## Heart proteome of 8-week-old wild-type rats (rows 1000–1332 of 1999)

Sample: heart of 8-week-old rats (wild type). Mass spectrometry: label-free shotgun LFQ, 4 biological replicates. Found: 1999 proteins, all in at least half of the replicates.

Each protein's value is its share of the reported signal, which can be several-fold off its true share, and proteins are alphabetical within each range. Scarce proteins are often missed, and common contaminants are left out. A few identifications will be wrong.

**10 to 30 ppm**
* A0A0G2K1N9
* Abce1 – ATP binding cassette subfamily E member 1
* Abracl
* Acaa1a/Acaa1b – 3-ketoacyl-CoA thiolase A, peroxisomal
* Acly – ATP-citrate synthase
* Acot11 – Acyl-coenzyme A thioesterase 11
* Acox1 – Peroxisomal acyl-coenzyme A oxidase 1
* Acp1 – Low molecular weight phosphotyrosine protein phosphatase
* Acp6 – Acid phosphatase 6, lysophosphatidic
* Actr10 – Actin-related protein 10
* Acyp1 – Acylphosphatase
* Adhfe1 – Hydroxyacid-oxoacid transhydrogenase, mitochondrial
* Adrm1 – Proteasomal ubiquitin receptor ADRM1
* Aimp1 – Aminoacyl tRNA synthetase complex-interacting multifunctional protein 1
* Aimp2 – Aminoacyl tRNA synthase complex-interacting multifunctional protein 2
* Akr7a2 – Aflatoxin B1 aldehyde reductase member 2
* Aldh3a2 – Aldehyde dehydrogenase family 3 member A2
* Ankrd1 – Ankyrin repeat domain-containing protein 1
* Aoc3 – Amine oxidase [copper-containing] 3
* Ap1b1 – AP-1 complex subunit beta-1
* Ap2a1 – AP-2 complex subunit alpha
* Ap2a2 – AP-2 complex subunit alpha-2
* Ap2b1 – AP-2 complex subunit beta
* Ap2m1 – AP-2 complex subunit mu
* Ap3b1 – AP-3 complex subunit beta
* Apcs – Serum amyloid P-component
* Apeh – Acylamino-acid-releasing enzyme
* Api5 – Apoptosis inhibitor 5
* Apoc3 – Apolipoprotein C-III
* Arf4 – ADP-ribosylation factor 4
* Arf5 – ADP-ribosylation factor 5
* Arhgap1 – Rho GTPase activating protein 1
* Arl1 – ADP-ribosylation factor-like protein 1
* Arl3 – ADP-ribosylation factor-like protein 3
* Arl8b – ADP-ribosylation factor-like protein 8B
* Arpc1a – Actin-related protein 2/3 complex subunit 1A
* Asah1 – Acid ceramidase
* Aspn
* Asrgl1 – Isoaspartyl peptidase/L-asparaginase
* Atox1 – Copper transport protein ATOX1
* Atp6v1a – V-type proton ATPase catalytic subunit A
* Atp6v1b2 – V-type proton ATPase subunit B, brain isoform
* Atpaf2 – ATP synthase mitochondrial F1 complex assembly factor 2
* Bckdk – Branched-chain alpha-ketoacid dehydrogenase kinase
* Bdh2 – Dehydrogenase/reductase SDR family member 6
* Blvra – Biliverdin reductase A
* Bpgm – Phosphoglycerate mutase
* Brcc3 – Lys-63-specific deubiquitinase BRCC36
* C9 – Complement component C9
* Cald1 – Non-muscle caldesmon
* Calu – Calumenin
* Capn2 – Calpain-2 catalytic subunit
* Capza1 – F-actin-capping protein subunit alpha-1
* Cavin3 – Caveolae-associated protein 3
* Cbr4 – 3-oxoacyl-[acyl-carrier-protein] reductase
* Ccdc47 – PAT complex subunit CCDC47
* Ccdc51 – Mitochondrial potassium channel
* Cd47 – Leukocyte surface antigen CD47
* Cd59 – CD59 glycoprotein
* Ces1d – Carboxylesterase 1D
* Cfh
* Chchd2
* Ckap4 – Cytoskeleton-associated protein 4
* Clic1 – Chloride intracellular channel protein 1
* Clic5 – Chloride intracellular channel protein 5
* Clu – Clusterin
* Col15a1 – Collagen alpha-1(XV) chain
* Col6a6 – Collagen type VI alpha 6 chain
* Comt – Catechol O-methyltransferase
* Copb1 – Coatomer subunit beta
* Coro6 – Coronin-6
* Cox17 – Cytochrome c oxidase copper chaperone
* Cox20
* Cpt1a – Carnitine O-palmitoyltransferase 1, liver isoform
* Crk – Adapter molecule crk
* Cryl1 – Lambda-crystallin homolog
* Ctnna3 – Catenin alpha 3
* Ctsc – Dipeptidyl peptidase 1
* Cul4a – Cullin-4A
* Dctn1 – Dynactin subunit 1
* Dcxr – L-xylulose reductase
* Ddah1 – N(G),N(G)-dimethylarginine dimethylaminohydrolase 1
* Ddah2 – Putative hydrolase DDAH2
* Ddb1 – DNA damage-binding protein 1
* Ddx19a – RNA helicase
* Ddx6 – Probable ATP-dependent RNA helicase DDX6
* Dguok – Deoxyguanosine kinase
* Dpp3 – Dipeptidyl peptidase 3
* Dync1i2 – Cytoplasmic dynein 1 intermediate chain 2
* Dync1li1 – Cytoplasmic dynein 1 light intermediate chain 1
* Ecpas – Ecm29 proteasome adaptor and scaffold
* Eea1 – Early endosome antigen 1
* Eif2s1 – Eukaryotic translation initiation factor 2 subunit 1
* Eif2s2
* Eif3d – Eukaryotic translation initiation factor 3 subunit D
* Eif3f – Eukaryotic translation initiation factor 3 subunit F
* Eif3h – Eukaryotic translation initiation factor 3 subunit H
* Eif3m – Eukaryotic translation initiation factor 3 subunit M
* Eif4h – Eukaryotic translation initiation factor 4H
* Elavl1 – ELAV-like protein 1
* Eml1 – Echinoderm microtubule-associated protein-like 1
* Epdr1 – Mammalian ependymin-related protein 1
* Epm2aip1 – EPM2A interacting protein 1
* Erh – Enhancer of rudimentary homolog
* Erp29 – Endoplasmic reticulum resident protein 29
* Etf1 – Eukaryotic peptide chain release factor subunit 1
* Etfrf1 – Electron transfer flavoprotein regulatory factor 1
* Fblim1 – Filamin binding LIM protein 1
* Fech – Ferrochelatase
* Fscn1 – Fascin
* Fubp1 – Far upstream element-binding protein 1
* G3bp1 – Ras GTPase-activating protein-binding protein 1
* Get3 – ATPase Get3
* Gja1 – Gap junction alpha-1 protein
* Gmfb – Glia maturation factor beta
* Gng5 – Guanine nucleotide-binding protein G(I)/G(S)/G(O) subunit gamma-5
* Gpc1 – Glypican-1
* Gps1 – COP9 signalosome complex subunit 1
* Gpt – Alanine aminotransferase 1
* Gpx4 – Phospholipid hydroperoxide glutathione peroxidase
* Grsf1 – G-rich sequence factor 1
* Gsk3b – Glycogen synthase kinase-3 beta
* Gspt1 – G1 to S phase transition 1
* Gstm1 – Glutathione S-transferase Mu 1
* Gstt2 – Glutathione S-transferase theta-2
* H2afx – Histone H2A
* Hddc2 – 5'-deoxynucleotidase HDDC2
* Hdlbp – Vigilin
* Hnrnpdl – Heterogeneous nuclear ribonucleoprotein D-like
* Hnrnpf – Heterogeneous nuclear ribonucleoprotein F
* Hnrnph1 – Heterogeneous nuclear ribonucleoprotein H
* Hnrnph2 – Heterogeneous nuclear ribonucleoprotein H2
* Hnrnpr – Heterogeneous nuclear ribonucleoprotein Q
* Hrg – Histidine-rich glycoprotein
* Hsbp1 – Heat shock factor-binding protein 1
* Hspa12b – Heat shock protein family A (Hsp70) member 12B
* Hsph1 – Heat shock protein 105 kDa
* Iars1 – Isoleucine--tRNA ligase, cytoplasmic
* Igh-1a – Ig gamma-2B chain C region
* Impa2 – Inositol monophosphatase 2
* Impdh2 – Inosine-5'-monophosphate dehydrogenase 2
* Iqgap1
* Isca1 – Iron-sulfur cluster assembly 1 homolog, mitochondrial
* Isoc1 – Isochorismatase domain-containing protein 1
* Itih2 – Inter-alpha-trypsin inhibitor heavy chain 2
* Kng1 – Kininogen-1
* Kpna1 – Importin subunit alpha-5
* Kpna4 – Importin subunit alpha
* Ktn1 – Kinectin 1
* Lama5 – Laminin subunit alpha-5
* Lamp1 – Lysosome-associated membrane glycoprotein 1
* Lamtor3 – Ragulator complex protein LAMTOR3
* Lasp1 – LIM and SH3 domain protein 1
* Lcp1 – Lymphocyte cytosolic protein 1
* Lman2 – Lman2 protein
* Lmo7 – LIM domain 7
* LOC100912012
* Lta4h – Leukotriene A-4 hydrolase
* Manf – Mesencephalic astrocyte-derived neurotrophic factor
* Map1lc3a – Microtubule-associated protein 1 light chain 3 alpha
* Map2k3 – mitogen-activated protein kinase kinase
* Map3k20 – Mitogen-activated protein kinase kinase kinase 20
* Mapk14 – Mitogen-activated protein kinase 14
* Mapk3 – Mitogen-activated protein kinase 3
* Mapre1 – Microtubule-associated protein RP/EB family member 1
* Mapre2 – Microtubule-associated protein RP/EB family member 2
* Matr3 – Matrin-3
* Mcts1 – Malignant T-cell-amplified sequence 1
* Mecp2 – Methyl-CpG-binding protein 2
* Mipep – Mitochondrial intermediate peptidase
* Mrpl1 – Mitochondrial ribosomal protein L1
* Mrpl10 – Large ribosomal subunit protein uL10m
* Mrpl16 – Large ribosomal subunit protein uL16m
* Mrpl53 – Large ribosomal subunit protein mL53
* Mrps30 – Mitochondrial ribosomal protein S30
* Mrps31 – Small ribosomal subunit protein mS31
* Mrps9
* Msi2 – Musashi RNA-binding protein 2
* Mtarc2 – Mitochondrial amidoxime reducing component 2
* Mtres1 – Mitochondrial transcription rescue factor 1
* Mtx1 – Metaxin-1
* Myh3 – Myosin-3
* Myo18a – Unconventional myosin-XVIIIa
* Nae1 – NEDD8-activating enzyme E1 regulatory subunit
* Nans – N-acetylneuraminate-9-phosphate synthase
* Naprt – Nicotinate phosphoribosyltransferase
* Ndufaf6 – NADH dehydrogenase (ubiquinone) complex I, assembly factor 6
* Ndufb8 – NADH dehydrogenase [ubiquinone] 1 beta subcomplex subunit 8, mitochondrial
* Ndufs7
* Nfu1 – NFU1 iron-sulfur cluster scaffold homolog, mitochondrial
* Nid2 – Nidogen-2
* Nono – Non-POU domain-containing octamer-binding protein
* Npepl1 – Aminopeptidase-like 1
* Nploc4 – Nuclear protein localization protein 4 homolog
* Nrdc – Nardilysin
* Nt5c2 – Cytosolic purine 5'-nucleotidase
* Nudt2 – Bis(5'-nucleosyl)-tetraphosphatase [asymmetrical]
* Nudt8
* Osgepl1 – tRNA N6-adenosine threonylcarbamoyltransferase, mitochondrial
* Otub1 – Ubiquitin thioesterase OTUB1
* Oxnad1 – Oxidoreductase NAD-binding domain-containing protein 1
* Oxsr1 – Serine/threonine-protein kinase OSR1
* P01836 – Ig kappa chain C region, A allele
* P20762 – Ig gamma-2C chain C region
* Pak2 – Serine/threonine-protein kinase PAK 2
* Palmd – Palmdelphin
* Parvb – Parvin, beta
* Pdia4 – Protein disulfide-isomerase A4
* Pdlim4 – PDZ and LIM domain protein 4
* Pdlim7 – PDZ and LIM domain protein 7
* Pea15 – Astrocytic phosphoprotein PEA-15
* Pepd – Xaa-Pro dipeptidase
* Perm1 – PPARGC1 and ESRR induced regulator, muscle 1
* Pfdn4 – Prefoldin subunit 4
* Pgp – Glycerol-3-phosphate phosphatase
* Picalm – Phosphatidylinositol-binding clathrin assembly protein
* Pir – Pirin
* Pitpna – Phosphatidylinositol transfer protein alpha isoform
* Plbd1 – Phospholipase B-like 1
* Plin2 – Perilipin
* Plpbp – Pyridoxal phosphate homeostasis protein
* Pls3 – Plastin-3
* Pm20d2 – Xaa-Arg dipeptidase
* Pmpcb – Mitochondrial-processing peptidase subunit beta
* Podxl – Podocalyxin
* Ppp1ca – Serine/threonine-protein phosphatase PP1-alpha catalytic subunit
* Ppp1r12a – Protein phosphatase 1 regulatory subunit 12A
* Ppp1r7 – Protein phosphatase 1 regulatory subunit 7
* Prxl2b – Prostamide/prostaglandin F synthase
* Psma1 – Proteasome subunit alpha type-1
* Psma3 – Proteasome subunit alpha type-3
* Psmb4 – Proteasome subunit beta type-4
* Psmc2 – 26S proteasome regulatory subunit 7
* Psmd3
* Psmd6 – 26S proteasome non-ATPase regulatory subunit 6
* Psmd7 – Proteasome 26S subunit, non-ATPase 7
* Psmd8 – 26S proteasome non-ATPase regulatory subunit 8
* Ptbp1 – Polypyrimidine tract-binding protein 1
* Puf60 – Poly(U)-binding-splicing factor PUF60
* Pura – Transcriptional activator protein Pur-alpha
* Purb – Transcriptional regulator protein Pur-beta
* Rab12 – Ras-related protein Rab-12
* Rab18 – Ras-related protein Rab-18
* Rab1A – Ras-related protein Rab-1A
* Rab35 – Ras-related protein Rab-35
* Rab5b – small monomeric GTPase
* Rala – Ras-related protein Ral-A
* Ranbp1 – RAN binding protein 1
* Rap1b – Ras-related protein Rap-1b
* Rbbp4 – RB binding protein 4, chromatin remodeling factor like 1
* Rbm24 – RNA-binding protein 24
* Rbmxrtl/Rbmxl1 – RNA-binding motif protein, X chromosome retrogene-like
* Reep5 – Receptor expression-enhancing protein 5
* RGD1560220
* Rhot1 – Mitochondrial Rho GTPase
* Rpl21 – Large ribosomal subunit protein eL21
* Rpl3 – Large ribosomal subunit protein uL3
* Rpl36a – Large ribosomal subunit protein eL42
* Rpl6 – Large ribosomal subunit protein eL6
* Rps27 – Small ribosomal subunit protein eS27
* Rras2 – RAS related 2
* Rtca – RNA 3'-terminal phosphate cyclase
* Rtraf – RNA transcription, translation and transport factor protein
* Sar1a – small monomeric GTPase
* Scamp1 – Secretory carrier-associated membrane protein 1
* Scpep1 – Retinoid-inducible serine carboxypeptidase
* Scrn3 – Secernin 3
* Sdr39u1 – Short chain dehydrogenase/reductase family 39U, member 1
* Sec31a – Protein transport protein Sec31A
* Sec61g
* Septin8 – Septin-8
* Serpina4 – Serpin family A member 4
* Serping1 – Plasma protease C1 inhibitor
* Sgta – Small glutamine-rich tetratricopeptide repeat-containing protein alpha
* Sh3bgrl3 – SH3 domain-binding glutamic acid-rich-like protein 3
* Sh3kbp1 – SH3 domain-containing kinase-binding protein 1
* Shmt2 – Serine hydroxymethyltransferase
* Sirt2 – NAD-dependent protein deacetylase sirtuin-2
* Sirt5 – NAD-dependent protein deacylase sirtuin-5, mitochondrial
* Slc12a7 – Solute carrier family 12 member 7
* Slc2a4 – Solute carrier family 2, facilitated glucose transporter member 4
* Smyd2 – N-lysine methyltransferase SMYD2
* Snrpd2 – Small nuclear ribonucleoprotein Sm D2
* Snrpd3 – Small nuclear ribonucleoprotein Sm D3
* Snx5 – Sorting nexin-5
* Spr – Sepiapterin reductase
* Spryd4 – SPRY domain-containing protein 4
* Sqor – Sulfide:quinone oxidoreductase, mitochondrial
* Srp14 – Signal recognition particle 14 kDa protein
* Ssb – Lupus La protein homolog
* Ssbp1 – Single-stranded DNA-binding protein, mitochondrial
* Stoml2 – Stomatin-like protein 2, mitochondrial
* Sub1 – Activated RNA polymerase II transcriptional coactivator p15
* Sumo2/Sumo3 – Small ubiquitin-related modifier 2
* Surf1 – Surfeit locus protein 1
* Synj2bp – Synaptojanin-2-binding protein
* Synm – Synemin
* Synpo – Synaptopodin
* Synpo2l – Synaptopodin 2-like
* Taco1 – Translational activator of cytochrome c oxidase 1
* Tars2 – Threonine--tRNA ligase, mitochondrial
* Tecr – Very-long-chain enoyl-CoA reductase
* Tesc – Calcineurin B homologous protein 3
* Tmed10 – Transmembrane emp24 domain-containing protein 10
* Tmem126a – Transmembrane protein 126A
* Tmem65
* Tmod3
* Tmpo – Lamina-associated polypeptide 2, isoform beta
* Tmx4 – Thioredoxin-related transmembrane protein 4
* Tpd52l2 – Tumor protein D54
* Tpp1 – Tripeptidyl-peptidase 1
* Trim28 – Transcription intermediary factor 1-beta
* Trim54 – Tripartite motif-containing protein 54
* Tuba8 – Tubulin alpha-8 chain
* Txnrd1 – Thioredoxin reductase 1, cytoplasmic
* Ubap2l
* Ube2g1 – Ubiquitin-conjugating enzyme E2 G1
* Ube2k – Ubiquitin-conjugating enzyme E2K
* Uchl3 – Ubiquitin carboxyl-terminal hydrolase isozyme L3
* Ufc1 – Ubiquitin-fold modifier-conjugating enzyme 1
* Ufm1 – Ubiquitin-fold modifier 1
* Uso1 – General vesicular transport factor p115
* Usp15 – Ubiquitin carboxyl-terminal hydrolase 15
* Vps28 – Vacuolar protein sorting-associated protein 28 homolog
* Wars1 – Tryptophan--tRNA ligase, cytoplasmic
* WT_part2_3758_5850_frame3
* Xpnpep1 – Xaa-Pro aminopeptidase 1
* Xpo1 – Exportin-1

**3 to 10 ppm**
* Copb2 – Coatomer subunit beta'
* Pgm2 – Phosphoglucomutase 2
* Slc16a1 – Monocarboxylate transporter 1
* Snrpb/Snrpn – Small nuclear ribonucleoprotein-associated protein B
* U2af1l4 – Splicing factor U2AF 26 kDa subunit